## PC 18:0_22:1

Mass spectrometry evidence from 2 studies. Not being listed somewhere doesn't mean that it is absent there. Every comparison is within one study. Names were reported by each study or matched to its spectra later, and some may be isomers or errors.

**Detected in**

* MCF-7 cells (Homo sapiens)	1 study
* A549 cells (Homo sapiens)	1 study

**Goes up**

* human A549 lung cancer cells with doxycycline-inducible NRF2 shRNA and rescue construct; doxycycline vs no doxycycline, full-length NRF2 construct: 2.4-fold (n=4)
* human A549 lung cancer cells with doxycycline-inducible NRF2 shRNA and rescue construct; full-length NRF2 vs luciferase construct, both with doxycycline: 2.3-fold (n=4)